== Nuclear transcription factor Y subunit (NFYA), Gallus gallus [A0A3Q3B0Q7] ==

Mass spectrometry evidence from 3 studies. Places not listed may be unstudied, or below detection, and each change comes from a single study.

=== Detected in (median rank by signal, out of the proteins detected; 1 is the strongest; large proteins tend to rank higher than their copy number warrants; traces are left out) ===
  chondrogenic micromass culture: #2600 of 5900 (1 study)
  DT40 cells: #3200 of 6100 (1 study)
  midbrain: #3100 of 5800 (1 study)

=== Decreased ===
  day 15 vs day 1 of chondrogenic culture — chondrogenic micromass cultures from chicken embryonic limb bud chondroprogenitor cells — 3.2x (n=3)
  day 6 vs day 1 of chondrogenic culture — chondrogenic micromass cultures from chicken embryonic limb bud chondroprogenitor cells — 5x (n=3)